## cal-5, CALmodulin related genes, Caenorhabditis elegans [Q18136]

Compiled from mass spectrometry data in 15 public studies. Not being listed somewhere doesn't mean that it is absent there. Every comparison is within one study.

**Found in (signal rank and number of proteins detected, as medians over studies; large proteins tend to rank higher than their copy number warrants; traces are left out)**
- whole worm — no. 730 of 1400 (1 study)
- whole organism — no. 1300 of 4100 (6 studies, 520 to 3200)
- dauer larva — no. 1400 of 3100 (1 study)
- whole body — no. 1800 of 5100 (3 studies, 1400 to 2300)
- larva — no. 1600 of 3300 (1 study)
- whole animal — no. 2200 of 5200 (2 studies, 1700 to 2700)
- young adult — no. 2200 of 5200 (2 studies, 880 to 3600)

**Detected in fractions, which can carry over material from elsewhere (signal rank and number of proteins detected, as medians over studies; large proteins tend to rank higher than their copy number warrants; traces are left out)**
- whole animal, polysomes — no. 520 of 2900 (1 study)

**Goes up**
- insoluble protein aggregates from Caenorhabditis elegans; day 6 vs day 0, wild type: 5.2x (n=3)
- whole adult C. elegans worms; day 5 vs day 1 of adulthood, wild type: 1.7x (n=4)
- whole adult C. elegans worms; day 15 vs day 1 of adulthood, wild type: 1.9x (n=4)